# Tudor-SN – Staphylococcal nuclease domain-containing protein 1, Drosophila melanogaster

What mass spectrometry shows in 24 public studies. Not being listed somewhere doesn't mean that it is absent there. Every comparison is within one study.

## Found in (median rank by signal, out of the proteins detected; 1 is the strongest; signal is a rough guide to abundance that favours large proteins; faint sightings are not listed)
- S2R+ cells | rank 17 of 4200 (1 study)
- trachea | rank 36 of 700 (1 study)
- midgut | rank 52 of 1400 (3 studies, 46 to 130)
- S2 cells (Drosophila melanogaster with Cricket paralysis virus) | rank 69 of 1400 (1 study)
- embryo | rank 84 of 1600 (1 study)
- testis | rank 170 of 5700 (1 study)
- S2 cells | rank 83 of 1400 (1 study)
- larva | rank 170 of 5100 (2 studies, 140 to 200)
- prepupa | rank 200 of 6900 (1 study)
- flight muscle | rank 150 of 2200 (1 study)
- head | rank 250 of 4600 (4 studies, 110 to 610)
- preblastoderm embryo extract | rank 190 of 2500 (1 study)
- male accessory gland | rank 180 of 1500 (1 study)
- whole body | rank 450 of 3100 (3 studies, 93 to 470)
- female reproductive tract | rank 480 of 1700 (1 study)

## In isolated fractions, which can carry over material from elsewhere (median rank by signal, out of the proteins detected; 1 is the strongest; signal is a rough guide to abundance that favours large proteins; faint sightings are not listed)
- Kc167 cells, nucleus | rank 41 of 3600 (1 study)
- S2 cells, lipid droplets | rank 87 of 4100 (1 study)
- L2-4 cells, soluble nuclear extract | rank 110 of 3800 (1 study)
- embryo, nucleus | rank 120 of 3600 (1 study)
- L2-4 cells, chromatin | rank 130 of 3400 (1 study)
- L2-4 cells, membranes | rank 190 of 3900 (1 study)
- L2-4 cells, cytoplasm | rank 210 of 3300 (1 study)
- brain, mitochondria | rank 200 of 2000 (1 study)
- L2-4 cells, final pellet | rank 420 of 3300 (1 study)

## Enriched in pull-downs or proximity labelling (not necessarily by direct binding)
- UV crosslinked vs non-crosslinked, in oligo-dT polyA+ RNA pull-downs from Drosophila S2 cells: 3.1× (n=3)
- formaldehyde crosslinked vs non-crosslinked, in peptides released from oligo-dT pull-downs of Drosophila S2 cells: quantified only in FA (n=3)